**LPO Lactoperoxidase, Macaca mulatta**

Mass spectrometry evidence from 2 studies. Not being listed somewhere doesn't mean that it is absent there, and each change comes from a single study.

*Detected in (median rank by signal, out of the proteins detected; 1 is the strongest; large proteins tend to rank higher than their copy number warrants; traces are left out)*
  seminal plasma: rank 40 of 1600 (1 study)

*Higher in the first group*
  gestation day 110 vs day 85 — albumin-depleted amniotic fluid from pregnant rhesus macaques — 4× (n=7)
  gestation day 135 vs day 85 — albumin-depleted amniotic fluid from pregnant rhesus macaques — 6.2× (n=7)
  gestation day 135 vs day 110 — albumin-depleted amniotic fluid from pregnant rhesus macaques — 1.8× (n=7)